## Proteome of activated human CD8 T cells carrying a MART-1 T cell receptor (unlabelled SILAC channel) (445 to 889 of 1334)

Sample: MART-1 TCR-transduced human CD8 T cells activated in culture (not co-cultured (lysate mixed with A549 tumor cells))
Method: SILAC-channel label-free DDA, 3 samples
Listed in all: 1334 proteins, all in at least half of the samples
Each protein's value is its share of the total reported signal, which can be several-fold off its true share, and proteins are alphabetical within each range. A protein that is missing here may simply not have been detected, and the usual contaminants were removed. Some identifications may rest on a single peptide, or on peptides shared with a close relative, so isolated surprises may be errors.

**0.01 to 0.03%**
3-ketoacyl-CoA thiolase, mitochondrial (ACAA2) [P42765]
Arf-GAP with coiled-coil, ANK repeat and PH domain-containing protein 1 (ACAP1) [Q15027]
Adhesion G protein-coupled receptor E5 (ADGRE5) [P48960]
Alcohol dehydrogenase class-3 (ADH5) [P11766]
Adenosylhomocysteinase (AHCY) [P23526]
Apoptosis-inducing factor 1, mitochondrial (AIFM1) [O95831]
AH receptor-interacting protein (AIP) [O00170]
Aldo-keto reductase family 1 member C3 (AKR1C3) [P42330]
Acidic leucine-rich nuclear phosphoprotein 32 family member E (ANP32E) [Q9BTT0]
Annexin A7 (ANXA7) [P20073]
AP-2 complex subunit beta (AP2B1) [P63010]
DNA repair nuclease/redox regulator APEX1 (APEX1) [P27695]
DNA dC->dU-editing enzyme APOBEC-3C (APOBEC3C) [Q9NRW3]
Adenine phosphoribosyltransferase (APRT) [P07741]
Coatomer subunit delta (ARCN1) [P48444]
Rho GTPase-activating protein 45 (ARHGAP45) [Q92619]
PRA1 family protein 3 (ARL6IP5) [O75915]
Actin-related protein 2/3 complex subunit 1B (ARPC1B) [O15143]
Aspartyl/asparaginyl beta-hydroxylase (ASPH) [Q12797]
Bifunctional purine biosynthesis protein ATIC (ATIC) [P31939]
Atlastin-3 (ATL3) [Q6DD88]
Sodium/potassium-transporting ATPase subunit beta-3 (ATP1B3) [P54709]
Sarcoplasmic/endoplasmic reticulum calcium ATPase 2 (ATP2A2) [P16615]
ATP synthase peripheral stalk subunit d, mitochondrial (ATP5PD) [O75947]
ATP synthase peripheral stalk subunit OSCP, mitochondrial (ATP5PO) [P48047]
Barrier-to-autointegration factor (BANF1) [O75531]
Apoptosis regulator BAX (BAX) [Q07812]
Bridging integrator 2 (BIN2) [Q9UBW5]
Basigin (BSG) [P35613]
Mitotic checkpoint serine/threonine-protein kinase BUB1 beta (BUB1B) [O60566]
Mitotic checkpoint protein BUB3 (BUB3) [O43684]
Complement component 1 Q subcomponent-binding protein, mitochondrial (C1QBP) [Q07021]
Calumenin (CALU) [O43852]
Cullin-associated NEDD8-dissociated protein 1 (CAND1) [Q86VP6]
Calcium-regulated heat-stable protein 1 (CARHSP1) [Q9Y2V2]
Calpastatin (CAST) [P20810]
Caveolae-associated protein 1 (CAVIN1) [Q6NZI2]
Cell cycle and apoptosis regulator protein 2 (CCAR2) [Q8N163]
T-cell surface glycoprotein CD3 epsilon chain (CD3E) [P07766]
CD48 antigen (CD48) [P09326]
T-cell differentiation antigen CD6 (CD6) [P30203]
T-cell surface glycoprotein CD8 beta chain (CD8B/CD8B2) [P10966]
Protein CDV3 homolog (CDV3) [Q9UKY7]
MICOS complex subunit MIC19 (CHCHD3) [Q9NX63]
Charged multivesicular body protein 4b (CHMP4B) [Q9H444]
Cysteine and histidine-rich domain-containing protein 1 (CHORDC1) [Q9UHD1]
Clathrin interactor 1 (CLINT1) [Q14677]
UMP-CMP kinase (CMPK1) [P30085]
Cytosolic non-specific dipeptidase (CNDP2) [Q96KP4]
Protein canopy homolog 2 (CNPY2) [Q9Y2B0]
Catechol O-methyltransferase (COMT) [P21964]
Coatomer subunit gamma-1 (COPG1) [Q9Y678]
Cytochrome c oxidase copper chaperone (COX17) [Q14061]
Cytochrome c oxidase subunit 4 isoform 1, mitochondrial (COX4I1) [P13073]
Cytochrome c oxidase subunit 6B1 (COX6B1) [P14854]
Quinone oxidoreductase (CRYZ) [Q08257]
Cathepsin B (CTSB) [P07858]
Cytochrome b5 type B (CYB5B) [O43169]
NADH-cytochrome b5 reductase 3 (CYB5R3) [P00387]
Cytochrome c (CYCS) [P99999]
CYFIP-related Rac1 interactor B (CYRIB) [Q9NUQ9]
Aspartate--tRNA ligase, cytoplasmic (DARS1) [P14868]
DNA damage-binding protein 1 (DDB1) [Q16531]
Dolichyl-diphosphooligosaccharide--protein glycosyltransferase 48 kDa subunit (DDOST) [P39656]
D-dopachrome decarboxylase (DDT/DDTL) [P30046]
Probable ATP-dependent RNA helicase DDX17 (DDX17) [Q92841]
ATP-dependent RNA helicase DDX3X (DDX3X) [O00571]
Probable ATP-dependent RNA helicase DDX6 (DDX6) [P26196]
2,4-dienoyl-CoA reductase [(3E)-enoyl-CoA-producing], mitochondrial (DECR1) [Q16698]
DnaJ homolog subfamily C member 8 (DNAJC8) [O75937]
Docking protein 2 (DOK2) [O60496]
Destrin (DSTN) [P60981]
Cytoplasmic dynein 1 heavy chain 1 (DYNC1H1) [Q14204]
Endothelin-converting enzyme 1 (ECE1) [P42892]
Endothelial differentiation-related factor 1 (EDF1) [O60869]
Elongation factor 1-beta (EEF1B2) [P24534]
EF-hand domain-containing protein D2 (EFHD2) [Q96C19]
116 kDa U5 small nuclear ribonucleoprotein component (EFTUD2) [Q15029]
Eukaryotic translation initiation factor 3 subunit B (EIF3B) [P55884]
Eukaryotic translation initiation factor 3 subunit C (EIF3C/EIF3CL) [Q99613]
Eukaryotic translation initiation factor 3 subunit F (EIF3F) [O00303]
Eukaryotic translation initiation factor 4E (EIF4E) [P06730]
Eukaryotic translation initiation factor 4 gamma 1 (EIF4G1) [Q04637]
Elongin-B (ELOB) [Q15370]
Elongin-C (ELOC) [Q15369]
Electron transfer flavoprotein subunit beta (ETFB) [P38117]
RNA-binding protein EWS (EWSR1) [Q01844]
Fatty acid-binding protein 5 (FABP5) [Q01469]
Protein FAM107B (FAM107B) [Q9H098]
rRNA 2'-O-methyltransferase fibrillarin (FBL) [P22087]
Farnesyl pyrophosphate synthase (FDPS) [P14324]
NADPH:adrenodoxin oxidoreductase, mitochondrial (FDXR) [P22570]
Flap endonuclease 1 (FEN1) [P39748]
Peptidyl-prolyl cis-trans isomerase FKBP3 (FKBP3) [Q00688]
Peptidyl-prolyl cis-trans isomerase FKBP4 (FKBP4) [Q02790]
Formin-like protein 1 (FMNL1) [O95466]
Fibronectin (FN1) [P02751]
RNA-binding protein FUS (FUS) [P35637]
Ras GTPase-activating protein-binding protein 2 (G3BP2) [Q9UN86]
Guanylate-binding protein 1 (GBP1) [P32455]
Golgi apparatus protein 1 (GLG1) [Q92896]
Golgi-associated plant pathogenesis-related protein 1 (GLIPR2) [Q9H4G4]
Glyoxalase domain-containing protein 4 (GLOD4) [Q9HC38]
Glutaminase kidney isoform, mitochondrial (GLS) [O94925]
Guanine nucleotide-binding protein G(I)/G(S)/G(O) subunit gamma-2 (GNG2) [P59768]
GRB2-related adapter protein 2 (GRAP2) [O75791]
Glutathione synthetase (GSS) [P48637]
Histone deacetylase 1 (HDAC1) [Q13547]
Hexokinase-1 (HK1) [P19367]
HLA class II histocompatibility antigen, DR alpha chain (HLA-DRA) [P01903]
HLA class II histocompatibility antigen, DRB1 beta chain (HLA-DRB1) [P01911]
Non-histone chromosomal protein HMG-17 (HMGN2) [P05204]
High mobility group nucleosome-binding domain-containing protein 4 (HMGN4) [O00479]
Heterogeneous nuclear ribonucleoprotein A/B (HNRNPAB) [Q99729]
Heterogeneous nuclear ribonucleoprotein D-like (HNRNPDL) [O14979]
Heterogeneous nuclear ribonucleoprotein H2 (HNRNPH2) [P55795]
Heterogeneous nuclear ribonucleoprotein H3 (HNRNPH3) [P31942]
Heterogeneous nuclear ribonucleoprotein R (HNRNPR) [O43390]
Heterogeneous nuclear ribonucleoprotein U-like protein 1 (HNRNPUL1) [Q9BUJ2]
Heterochromatin protein 1-binding protein 3 (HP1BP3) [Q5SSJ5]
3-hydroxyacyl-CoA dehydrogenase type-2 (HSD17B10) [Q99714]
Peroxisomal multifunctional enzyme type 2 (HSD17B4) [P51659]
Heat shock 70 kDa protein 4 (HSPA4) [P34932]
Isocitrate dehydrogenase [NAD] subunit alpha, mitochondrial (IDH3A) [P50213]
Gamma-interferon-inducible protein 16 (IFI16) [Q16666]
Interferon-induced transmembrane protein 3 (IFITM3) [Q01628]
Inosine-5'-monophosphate dehydrogenase 2 (IMPDH2) [P12268]
Integrin beta-5 (ITGB5) [P18084]
Lysine--tRNA ligase (KARS1) [Q15046]
Kinesin-1 heavy chain (KIF5B) [P33176]
Kinectin (KTN1) [Q86UP2]
Cytosol aminopeptidase (LAP3) [P28838]
Protein ERGIC-53 (LMAN1) [P49257]
Vesicular integral-membrane protein VIP36 (LMAN2) [Q12907]
Lamin-B2 (LMNB2) [Q03252]
Leucine-rich PPR motif-containing protein, mitochondrial (LRPPRC) [P42704]
Leucine-rich repeat-containing protein 59 (LRRC59) [Q96AG4]
Leucine-rich repeat flightless-interacting protein 1 (LRRFIP1) [Q32MZ4]
Putative RNA-binding protein Luc7-like 2 (LUC7L2) [Q9Y383]
Mesencephalic astrocyte-derived neurotrophic factor (MANF) [P55145]
S-adenosylmethionine synthase isoform type-2 (MAT2A) [P31153]
Muscleblind-like protein 1 (MBNL1) [Q9NR56]
Magnesium-dependent phosphatase 1 (MDP1) [Q86V88]
MICAL-like protein 2 (MICALL2) [Q8IY33]
Proliferation marker protein Ki-67 (MKI67) [P46013]
Myosin-14 (MYH14) [Q7Z406]
Unconventional myosin-XVB (MYO15B) [Q96JP2]
Nascent polypeptide-associated complex subunit alpha, muscle-specific form (NACA) [E9PAV3]
Nicotinamide phosphoribosyltransferase (NAMPT) [P43490]
Alpha-soluble NSF attachment protein (NAPA) [P54920]
Nuclear autoantigenic sperm protein (NASP) [P49321]
NADH dehydrogenase [ubiquinone] iron-sulfur protein 3, mitochondrial (NDUFS3) [O75489]
NPC intracellular cholesterol transporter 2 (NPC2) [P61916]
Puromycin-sensitive aminopeptidase (NPEPPS) [P55786]
NAD(P)H dehydrogenase [quinone] 1 (NQO1) [P15559]
Nuclear transport factor 2 (NUTF2) [P61970]
2-oxoglutarate dehydrogenase complex component E1 (OGDH) [Q02218]
Osteoclast-stimulating factor 1 (OSTF1) [Q92882]
Ubiquitin thioesterase OTUB1 (OTUB1) [Q96FW1]
Platelet-activating factor acetylhydrolase IB subunit beta (PAFAH1B1) [P43034]
Programmed cell death protein 4 (PDCD4) [Q53EL6]
Programmed cell death protein 5 (PDCD5) [O14737]
Phosphoglucomutase-1 (PGM1) [P36871]
Protein phosphatase inhibitor 2 (PPP1R2/PPP1R2B) [P41236]
Peroxiredoxin-5, mitochondrial (PRDX5) [P30044]
Pre-mRNA-processing factor 19 (PRPF19) [Q9UMS4]
Proteasome subunit alpha type-6 (PSMA6) [P60900]
Proteasome subunit beta type-1 (PSMB1) [P20618]
Proteasome subunit beta type-2 (PSMB2) [P49721]
Proteasome subunit beta type-3 (PSMB3) [P49720]
Proteasome subunit beta type-4 (PSMB4) [P28070]
26S proteasome regulatory subunit 4 (PSMC1) [P62191]
26S proteasome regulatory subunit 7 (PSMC2) [P35998]
26S proteasome regulatory subunit 6A (PSMC3) [P17980]
26S proteasome regulatory subunit 6B (PSMC4) [P43686]
26S proteasome regulatory subunit 8 (PSMC5) [P62195]
26S proteasome regulatory subunit 10B (PSMC6) [P62333]
26S proteasome non-ATPase regulatory subunit 1 (PSMD1) [Q99460]
26S proteasome non-ATPase regulatory subunit 11 (PSMD11) [O00231]
Tyrosine-protein phosphatase non-receptor type 6 (PTPN6) [P29350]
Ras-related protein Rab-1B (RAB1B) [Q9H0U4]
Ras-related protein Rab-6A (RAB6A) [P20340]
Ras-related protein Rab-8B (RAB8B) [Q92930]
RNA-binding protein Raly (RALY) [Q9UKM9]
Ras-related protein Rap-1b (RAP1B/RAP1BL) [P61224]
Histone-binding protein RBBP7 (RBBP7) [Q16576]
RNA-binding protein 3 (RBM3) [P98179]
RNA-binding protein 8A (RBM8A) [Q9Y5S9]
CapZ-interacting protein (RCSD1) [Q6JBY9]
ATP-dependent DNA helicase Q1 (RECQL) [P46063]
Replication protein A 70 kDa DNA-binding subunit (RPA1) [P27694]
Replication protein A 32 kDa subunit (RPA2) [P15927]
Large ribosomal subunit protein uL13 (RPL13A) [P40429]
Large ribosomal subunit protein eL21 (RPL21) [P46778]
Large ribosomal subunit protein eL22 (RPL22) [P35268]
Large ribosomal subunit protein eL24 (RPL24) [P83731]
Large ribosomal subunit protein uL24 (RPL26) [P61254]
Large ribosomal subunit protein eL27 (RPL27) [P61353]
Large ribosomal subunit protein eL29 (RPL29) [P47914]
Large ribosomal subunit protein eL30 (RPL30) [P62888]
Large ribosomal subunit protein eL31 (RPL31) [P62899]
Large ribosomal subunit protein eL32 (RPL32) [P62910]
Large ribosomal subunit protein eL34 (RPL34) [P49207]
Putative ribosomal protein eL39-like 5 (RPL39P5/RPL39) [Q59GN2]
Large ribosomal subunit protein uL6 (RPL9) [P32969]
Large ribosomal subunit protein P1 (RPLP1) [P05386]
Dolichyl-diphosphooligosaccharide--protein glycosyltransferase subunit 2 (RPN2) [P04844]
Small ribosomal subunit protein uS19 (RPS15) [P62841]
Small ribosomal subunit protein uS8 (RPS15A) [P62244]
Small ribosomal subunit protein uS9 (RPS16) [P62249]
Small ribosomal subunit protein uS10 (RPS20) [P60866]
Small ribosomal subunit protein eS27 (RPS27) [P42677]
Small ribosomal subunit protein eS6 (RPS6) [P62753]
Small ribosomal subunit protein eS7 (RPS7) [P62081]
RNA-splicing ligase RtcB homolog (RTCB) [Q9Y3I0]
RuvB-like 1 (RUVBL1) [Q9Y265]
Protein S100-P (S100P) [P25815]
Succinate dehydrogenase [ubiquinone] flavoprotein subunit, mitochondrial (SDHA) [P31040]
Protein transport protein Sec23A (SEC23A) [Q15436]
Protein transport protein Sec61 subunit beta (SEC61B) [P60468]
Septin-11 (SEPTIN11) [Q9NVA2]
Septin-2 (SEPTIN2) [Q15019]
Septin-6 (SEPTIN6) [Q14141]
Splicing factor 3A subunit 3 (SF3A3) [Q12874]
Splicing factor 3B subunit 2 (SF3B2) [Q13435]
SH3 domain-containing kinase-binding protein 1 (SH3KBP1) [Q96B97]
Solute carrier family 2, facilitated glucose transporter member 3 (SLC2A3/SLC2A14) [P11169]
Large neutral amino acids transporter small subunit 1 (SLC7A5) [Q01650]
U5 small nuclear ribonucleoprotein 200 kDa helicase (SNRNP200) [O75643]
U1 small nuclear ribonucleoprotein 70 kDa (SNRNP70) [P08621]
Small nuclear ribonucleoprotein Sm D2 (SNRPD2) [P62316]
Small nuclear ribonucleoprotein Sm D3 (SNRPD3) [P62318]
NHP2-like protein 1 (SNU13) [P55769]
Superoxide dismutase [Mn], mitochondrial (SOD2) [P04179]
Signal peptidase complex subunit 1 (SPCS1) [Q9Y6A9]
Signal peptidase complex subunit 2 (SPCS2) [Q15005]
Sulfide:quinone oxidoreductase, mitochondrial (SQOR) [Q9Y6N5]
Serine/arginine-rich splicing factor 7 (SRSF7) [Q16629]
Lupus La protein (SSB) [P05455]
Single-stranded DNA-binding protein, mitochondrial (SSBP1) [Q04837]
Serine/threonine-protein kinase 10 (STK10) [O94804]
Stomatin (STOM) [P27105]
Succinate--CoA ligase [GDP-forming] subunit beta, mitochondrial (SUCLG2) [Q96I99]
SUN domain-containing protein 2 (SUN2) [Q9UH99]
Antigen peptide transporter 1 (TAP1) [Q03518]
Antigen peptide transporter 2 (TAP2) [Q03519]
Tubulin-specific chaperone A (TBCA) [O75347]
Tubulin-folding cofactor B (TBCB) [Q99426]
Testin (TES) [Q9UGI8]
Protein-glutamine gamma-glutamyltransferase 2 (TGM2) [P21980]
Thyroid hormone receptor-associated protein 3 (THRAP3) [Q9Y2W1]
Transmembrane 9 superfamily member 2 (TM9SF2) [Q99805]
Tropomodulin-3 (TMOD3) [Q9NYL9]
Torsin-1A-interacting protein 1 (TOR1AIP1) [Q5JTV8]
Tumor protein D54 (TPD52L2) [O43399]
Tripeptidyl-peptidase 1 (TPP1) [O14773]
Nucleoprotein TPR (TPR) [P12270]
Heat shock protein 75 kDa, mitochondrial (TRAP1) [Q12931]
E3 ubiquitin-protein ligase TRIM4 (TRIM4) [Q9C037]
Tubulin beta-2A chain (TUBB2A) [Q13885]
Tubulin beta-6 chain (TUBB6) [Q9BUF5]
Twinfilin-2 (TWF2) [Q6IBS0]
Thioredoxin domain-containing protein 5 (TXNDC5) [Q8NBS9]
Splicing factor U2AF 35 kDa subunit (U2AF1) [Q01081]
Splicing factor U2AF 65 kDa subunit (U2AF2) [P26368]
Ubiquitin-associated protein 2-like (UBAP2L) [Q14157]
Ubiquitin-conjugating enzyme E2 D3 (UBE2D3) [P61077]
SUMO-conjugating enzyme UBC9 (UBE2I) [P63279]
Ubiquitin-conjugating enzyme E2 variant 2 (UBE2V2) [Q15819]
Nucleolar transcription factor 1 (UBTF) [P17480]
UDP-glucose 6-dehydrogenase (UGDH) [O60701]
UTP--glucose-1-phosphate uridylyltransferase (UGP2) [Q16851]
Cytochrome b-c1 complex subunit 2, mitochondrial (UQCRC2) [P22695]
Cytochrome b-c1 complex subunit Rieske, mitochondrial (UQCRFS1/UQCRFS1P1) [P47985]
Urotensin-2 (UTS2) [O95399]
Non-selective voltage-gated ion channel VDAC3 (VDAC3) [Q9Y277]
Vacuolar protein sorting-associated protein 35 (VPS35) [Q96QK1]
Wolframin (WFS1) [O76024]
Y-box-binding protein 3 (YBX3) [P16989]
Zyxin (ZYX) [Q15942]

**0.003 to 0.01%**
Alpha-actinin-1 (ACTN1) [P12814]
Proteasomal ubiquitin receptor ADRM1 (ADRM1) [Q16186]
Protein AHNAK2 (AHNAK2) [Q8IVF2]
Activator of 90 kDa heat shock protein ATPase homolog 1 (AHSA1) [O95433]
Aminoacyl tRNA synthase complex-interacting multifunctional protein 1 (AIMP1) [Q12904]
Aldo-keto reductase family 1 member A1 (AKR1A1) [P14550]
Acylamino-acid-releasing enzyme (APEH) [P13798]
DNA dC->dU-editing enzyme APOBEC-3G (APOBEC3G) [Q9HC16]
ADP-ribosylation factor 5 (ARF5) [P84085]
Rho GTPase-activating protein 25 (ARHGAP25) [P42331]
Actin-related protein 2/3 complex subunit 5-like protein (ARPC5L) [Q9BPX5]
ATP synthase F(0) complex subunit j, mitochondrial (ATP5MJ) [P56378]
ATP synthase peripheral stalk subunit F6, mitochondrial (ATP5PF) [P18859]
Bcl-2-associated transcription factor 1 (BCLAF1) [Q9NYF8]
Transcription factor BTF3 (BTF3) [P20290]
Calcyclin-binding protein (CACYBP) [Q9HB71]
Probable cysteine--tRNA ligase, mitochondrial (CARS2) [Q9HA77]
Catalase (CAT) [P04040]
Leukocyte surface antigen CD47 (CD47) [Q08722]
T-cell surface glycoprotein CD5 (CD5) [P06127]
Leukocyte surface antigen CD53 (CD53) [P19397]
CD59 glycoprotein (CD59) [P13987]
Cyclin-dependent kinase 1 (CDK1) [P06493]
Coatomer subunit alpha (COPA) [P53621]
Coatomer subunit beta' (COPB2) [P35606]
Coatomer subunit zeta-1 (COPZ1) [P61923]
Cytochrome c oxidase subunit 5B, mitochondrial (COX5B) [P10606]
Copine-3 (CPNE3) [O75131]
Src substrate cortactin (CTTN) [Q14247]
Cytochrome c1, heme protein, mitochondrial (CYC1) [P08574]
Cytoplasmic FMR1-interacting protein 2 (CYFIP2) [Q96F07]
DAZ-associated protein 1 (DAZAP1) [Q96EP5]
Dynactin subunit 2 (DCTN2) [Q13561]
Protein DEK (DEK) [P35659]
Density-regulated protein (DENR) [O43583]
ATP-dependent RNA helicase DHX15 (DHX15) [O43143]
DnaJ homolog subfamily A member 1 (DNAJA1) [P31689]
DnaJ homolog subfamily A member 2 (DNAJA2) [O60884]
DnaJ homolog subfamily C member 9 (DNAJC9) [Q8WXX5]
Dynamin-1 (DNM1) [Q05193]
Deoxyuridine 5'-triphosphate nucleotidohydrolase, mitochondrial (DUT) [P33316]
Eukaryotic translation initiation factor 1 (EIF1) [P41567]
Eukaryotic translation initiation factor 3 subunit D (EIF3D) [O15371]
Eukaryotic translation initiation factor 3 subunit J (EIF3J) [O75822]
Emerin (EMD) [P50402]
Echinoderm microtubule-associated protein-like 4 (EML4) [Q9HC35]
Epoxide hydrolase 1 (EPHX1) [P07099]
Persulfide dioxygenase ETHE1, mitochondrial (ETHE1) [O95571]
Fumarate hydratase, mitochondrial (FH) [P07954]
Glycine--tRNA ligase (GARS1) [P41250]
GTPase IMAP family member 4 (GIMAP4) [Q9NUV9]
Guanine nucleotide-binding protein G(I)/G(S)/G(T) subunit beta-2 (GNB2) [P62879]
GrpE protein homolog 1, mitochondrial (GRPEL1) [Q9HAV7]
Gelsolin (GSN) [P06396]
Trifunctional enzyme subunit beta, mitochondrial (HADHB) [P55084]
Histidine--tRNA ligase, cytoplasmic (HARS1) [P12081]
Adenosine 5'-monophosphoramidase HINT2 (HINT2) [Q9BX68]
Putative heat shock protein HSP 90-beta 2 (HSP90AB2P) [Q58FF8]
Heat shock protein 105 kDa (HSPH1) [Q92598]
17S U2 SnRNP complex component HTATSF1 (HTATSF1) [O43719]
Isocitrate dehydrogenase [NADP] cytoplasmic (IDH1) [O75874]
Ras GTPase-activating-like protein IQGAP2 (IQGAP2) [Q13576]
Kynureninase (KYNU) [Q16719]
Tyrosine-protein kinase Lck (LCK) [P06239]
LIM domain-containing protein 2 (LIMD2) [Q9BT23]
DNA replication licensing factor MCM2 (MCM2) [P49736]
DNA replication licensing factor MCM3 (MCM3) [P25205]
DNA replication licensing factor MCM4 (MCM4) [P33991]
DNA replication licensing factor MCM6 (MCM6) [Q14566]
DNA replication licensing factor MCM7 (MCM7) [P33993]
MOB kinase activator 1A (MOB1A) [Q9H8S9]
Myoferlin (MYOF) [Q9NZM1]
N-acetylneuraminate-9-phosphate synthase (NANS) [Q9NR45]
Nucleosome assembly protein 1-like 1 (NAP1L1) [P55209]
Protein NDRG1 (NDRG1) [Q92597]
Cytochrome c oxidase subunit NDUFA4 (NDUFA4) [O00483]
NADH dehydrogenase [ubiquinone] 1 beta subcomplex subunit 10 (NDUFB10) [O96000]
NADH dehydrogenase [ubiquinone] iron-sulfur protein 6, mitochondrial (NDUFS6) [O75380]
Protein Niban 1 (NIBAN1) [Q9BZQ8]
Nucleolar protein 56 (NOP56) [O00567]
RNA cytosine C(5)-methyltransferase NSUN2 (NSUN2) [Q08J23]
Nuclear ubiquitous casein and cyclin-dependent kinase substrate 1 (NUCKS1) [Q9H1E3]
Nuclear migration protein nudC (NUDC) [Q9Y266]
Optineurin (OPTN) [Q96CV9]
Serine/threonine-protein kinase OSR1 (OXSR1) [O95747]
Platelet-activating factor acetylhydrolase IB subunit alpha1 (PAFAH1B3) [Q15102]
Bifunctional phosphoribosylaminoimidazole carboxylase/phosphoribosylaminoimidazole succinocarboxamide synthetase (PAICS) [P22234]
Serine/threonine-protein kinase PAK 2 (PAK2) [Q13177]
Protein-L-isoaspartate(D-aspartate) O-methyltransferase (PCMT1) [P22061]
Programmed cell death protein 6 (PDCD6) [O75340]
Programmed cell death 6-interacting protein (PDCD6IP) [Q8WUM4]
Prefoldin subunit 5 (PFDN5) [Q99471]
ATP-dependent 6-phosphofructokinase, liver type (PFKL) [P17858]
D-3-phosphoglycerate dehydrogenase (PHGDH) [O43175]
14 kDa phosphohistidine phosphatase (PHPT1) [Q9NRX4]
Perilipin-3 (PLIN3) [O60664]
DNA-directed RNA polymerase II subunit RPB1 (POLR2A) [P24928]
Periplakin (PPL) [O60437]
Serine/threonine-protein phosphatase PP1-beta catalytic subunit (PPP1CB) [P62140]
Neurabin-1 (PPP1R9A) [Q9ULJ8]
Serine/threonine-protein phosphatase 6 regulatory subunit 1 (PPP6R1) [Q9UPN7]
Pre-mRNA-processing-splicing factor 8 (PRPF8) [Q6P2Q9]
Phosphoserine aminotransferase (PSAT1) [Q9Y617]
Proteasome subunit alpha type-2 (PSMA2) [P25787]
Proteasome subunit alpha type-3 (PSMA3) [P25788]
Proteasome subunit alpha type-4 (PSMA4) [P25789]
Proteasome subunit beta type-10 (PSMB10) [P40306]
26S proteasome non-ATPase regulatory subunit 7 (PSMD7) [P51665]
26S proteasome non-ATPase regulatory subunit 9 (PSMD9) [O00233]
Protein tyrosine phosphatase receptor type C-associated protein (PTPRCAP) [Q14761]
Paxillin (PXN) [P49023]
Ras-related protein Rab-14 (RAB14) [P61106]
Ras-related protein Rab-5C (RAB5C) [P51148]
UV excision repair protein RAD23 homolog B (RAD23B) [P54727]
Ran-specific GTPase-activating protein (RANBP1) [P43487]
RAS protein activator like-3 (RASAL3) [Q86YV0]
Large ribosomal subunit protein uL29 (RPL35) [P42766]
Large ribosomal subunit protein eL36 (RPL36) [Q9Y3U8]
Reticulon-4 (RTN4) [Q9NQC3]
RuvB-like 2 (RUVBL2) [Q9Y230]
Serine--tRNA ligase, cytoplasmic (SARS1) [P49591]
Sterol carrier protein 2 (SCP2) [P22307]
Splicing factor 1 (SF1) [Q15637]
Splicing factor 3A subunit 2 (SF3A2) [Q15428]
Splicing factor 3B subunit 3 (SF3B3) [Q15393]
Splicing factor 3B subunit 4 (SF3B4) [Q15427]
SH3 domain-binding protein 1 (SH3BP1/BARGIN) [Q9Y3L3]
S-phase kinase-associated protein 1 (SKP1) [P63208]
Mitochondrial basic amino acids transporter (SLC25A29) [Q8N8R3]
SRA stem-loop-interacting RNA-binding protein, mitochondrial (SLIRP) [Q9GZT3]
Structural maintenance of chromosomes protein 1A (SMC1A) [Q14683]
U1 small nuclear ribonucleoprotein A (SNRPA) [P09012]
U1 small nuclear ribonucleoprotein C (SNRPC) [P09234]
Leukosialin (SPN) [P16150]
Sorcin (SRI) [P30626]
Serine/arginine repetitive matrix protein 2 (SRRM2) [Q9UQ35]
Serine/arginine-rich splicing factor 9 (SRSF9) [Q13242]
Translocon-associated protein subunit alpha (SSR1) [P43307]
Translocon-associated protein subunit delta (SSR4) [P51571]
Signal transducer and activator of transcription 3 (STAT3) [P40763]
FACT complex subunit SPT16 (SUPT16H) [Q9Y5B9]
TAR DNA-binding protein 43 (TARDBP) [Q13148]
Protein THEMIS (THEMIS) [Q8N1K5]
THUMP domain-containing protein 1 (THUMPD1) [Q9NXG2]
TIP41-like protein (TIPRL) [O75663]
Translation machinery-associated protein 7B (TMA7B/TMA7) [A0A024R1R8]
Transmembrane emp24 domain-containing protein 10 (TMED10) [P49755]
Transmembrane emp24 domain-containing protein 2 (TMED2) [Q15363]
Transmembrane emp24 domain-containing protein 9 (TMED9) [Q9BVK6]
Voltage-gated monoatomic cation channel TMEM109 (TMEM109) [Q9BVC6]
Transportin-1 (TNPO1) [Q92973]
DNA topoisomerase 2-alpha (TOP2A) [P11388]
Tumor protein D52 (TPD52) [P55327]
Translin (TSN) [Q15631]
Thioredoxin domain-containing protein 17 (TXNDC17) [Q9BRA2]
Uveal autoantigen with coiled-coil domains and ankyrin repeats (UACA) [Q9BZF9]
UDP-glucose:glycoprotein glucosyltransferase 1 (UGGT1) [Q9NYU2]
Ubiquitin carboxyl-terminal hydrolase 5 (USP5) [P45974]
Vacuolar protein sorting-associated protein 4B (VPS4B) [O75351]
Actin nucleation-promoting factor WAS (WAS) [P42768]
Exportin-1 (XPO1) [O14980]
5'-3' exoribonuclease 2 (XRN2) [Q9H0D6]
Tyrosine--tRNA ligase, cytoplasmic (YARS1) [P54577]
Tyrosine-protein kinase ZAP-70 (ZAP70) [P43403]
BUB3-interacting and GLEBS motif-containing protein ZNF207 (ZNF207) [O43670]